BT_1203 Putative UDP-N-acetylglucosamine 2-epimerase in Bacteroides thetaiotaomicron

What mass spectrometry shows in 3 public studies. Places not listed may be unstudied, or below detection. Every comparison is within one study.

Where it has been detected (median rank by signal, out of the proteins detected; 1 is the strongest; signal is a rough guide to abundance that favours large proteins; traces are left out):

- cultured cells | rank 1100 of 2000 (3 studies, 830 to 1400)
- cultured cells (Bacteroides thetaiotaomicron with Agathobacter rectalis) | rank 1300 of 2000 (1 study)

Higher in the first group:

- Bacteroides thetaiotaomicron VPI-5482 cultures in minimal medium | mucin vs glucose as sole carbon source | 2.1× (n=3)